**Small ubiquitin-related modifier (smt3), Drosophila melanogaster**

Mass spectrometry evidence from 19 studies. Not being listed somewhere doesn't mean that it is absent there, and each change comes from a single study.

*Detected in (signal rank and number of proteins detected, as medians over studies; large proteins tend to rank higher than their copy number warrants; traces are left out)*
* S2 cells (Drosophila melanogaster with Cricket paralysis virus) | no. 97 of 1400 (1 study)
* S2 cells | no. 120 of 1400 (1 study)
* testis | no. 320 of 5700 (1 study)
* S2R+ cells | no. 340 of 4200 (1 study)
* whole body | no. 330 of 3100 (3 studies, 150 to 950)
* head | no. 550 of 5300 (3 studies, 490 to 620)
* male accessory gland | no. 640 of 1500 (1 study)
* female reproductive tract | no. 780 of 1700 (1 study)
* midgut | no. 860 of 1900 (2 studies, 860 to 870)
* flight muscle | no. 940 of 2200 (1 study)

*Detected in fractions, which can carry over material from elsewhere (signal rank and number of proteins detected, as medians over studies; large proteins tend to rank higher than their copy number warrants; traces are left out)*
* embryo, nucleus | no. 5 of 3600 (1 study)
* L2-4 cells, soluble nuclear extract | no. 51 of 3800 (1 study)
* L2-4 cells, chromatin | no. 53 of 3400 (1 study)
* L2-4 cells, cytoplasm | no. 59 of 3300 (1 study)
* L2-4 cells, membranes | no. 79 of 3900 (1 study)
* Kc167 cells, nucleus | no. 82 of 3600 (1 study)
* L2-4 cells, final pellet | no. 90 of 3300 (1 study)
* brain, mitochondria | no. 230 of 2000 (1 study)

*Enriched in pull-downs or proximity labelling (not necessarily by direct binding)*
* Panx-HA pull-down vs untagged control, in anti-HA pull-downs from Drosophila melanogaster: 38x (n=2)
* Nxf2-HA pull-down vs untagged control, in anti-HA pull-downs from Drosophila melanogaster: 38x (n=2)

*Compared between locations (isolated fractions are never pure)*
* jump muscle vs flight muscle, in Drosophila melanogaster: 1.3x higher (n=2)

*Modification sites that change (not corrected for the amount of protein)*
* K5 SUMOylation (diGly remnant on lysine) (O97102): 6xHis-SUMO-TR pull-down vs wild-type control pull-down, in ovaries of adult Drosophila melanogaster, Ni-affinity purified and K-GG enriched: 11x higher (n=3)